SPTBN1 (Spectrin beta chain) in Cavia porcellus

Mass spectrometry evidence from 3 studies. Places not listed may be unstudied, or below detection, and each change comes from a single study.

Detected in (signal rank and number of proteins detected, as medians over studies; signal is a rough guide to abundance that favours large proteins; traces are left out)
• choroid  rank 5 of 6700 (1 study)
• cochlea  rank 67 of 1300 (1 study)

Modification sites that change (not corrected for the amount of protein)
• S2341 phosphorylation (XP_003461973.1): left ventricle free wall of guinea pig hearts | aortic constriction plus isoproterenol heart failure vs sham control | 1.5× lower (n=4)
• T2134 phosphorylation (XP_003461973.1): left ventricle free wall of guinea pig hearts | aortic constriction plus isoproterenol heart failure vs sham control | 1.4× lower (n=4)